Title: Plasmodium falciparum Mediator of RNA polymerase II transcription subunit 14 (PF3D7_0709300)

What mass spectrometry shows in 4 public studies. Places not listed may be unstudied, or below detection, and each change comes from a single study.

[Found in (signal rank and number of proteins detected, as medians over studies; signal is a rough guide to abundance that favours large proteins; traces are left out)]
- cultured cells (Plasmodium falciparum with Homo sapiens)  #470 of 2500 (1 study)
- cultured cells  #1200 of 3800 (2 studies, 720 to 1700)
- gametocytes  #1800 of 4300 (1 study)
- asexual blood stage (Plasmodium falciparum with Homo sapiens)  #2700 of 5900 (1 study)